NADH-cytochrome b5 reductase 1 (cbr1) in Neurospora crassa [Q7RXL1]

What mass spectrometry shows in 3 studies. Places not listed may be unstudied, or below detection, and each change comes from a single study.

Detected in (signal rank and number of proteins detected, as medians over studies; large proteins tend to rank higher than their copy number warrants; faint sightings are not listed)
• mycelium: no. 620 of 3600 (1 study)
• cultured cells: no. 630 of 3200 (2 studies, 600 to 660)
• conidia: no. 1500 of 3600 (1 study)